## Zymomonas mobilis MscS Mechanosensitive ion channel (ZMO1331)

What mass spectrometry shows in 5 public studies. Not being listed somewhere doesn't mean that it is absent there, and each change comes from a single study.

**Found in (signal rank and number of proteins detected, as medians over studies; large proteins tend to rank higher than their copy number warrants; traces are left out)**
• cultured cells; rank 820 of 1500 (5 studies, 580 to 890)

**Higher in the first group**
• cellobiose-adapted growth vs glucose growth — extracellular fraction (culture supernatant) of Zymomonas mobilis ZM4 expressing Caulobacter crescentus glycosyl hydrolase GH3 — 2.8x (n=3)
• aerobic vs anaerobic growth, rich medium, growth phase — Zymomonas mobilis ZM4 cells grown in rich medium with glucose — 1.6x (n=3)
• 6 h vs first sample during ammonium-limited shift to N2 fixation — anaerobic minimal-medium cultures of Zymomonas mobilis ZM4 grown on glucose — 1.5x (n=3)

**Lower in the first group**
• 25% hydrolysate vs minimal medium — Zymomonas mobilis ZM4 cultures grown anaerobically — 1.7x (n=3)
• 50% hydrolysate vs minimal medium — Zymomonas mobilis ZM4 cultures grown anaerobically — 1.8x (n=3)
• 100% hydrolysate vs minimal medium — Zymomonas mobilis ZM4 cultures grown anaerobically — 1.7x (n=3)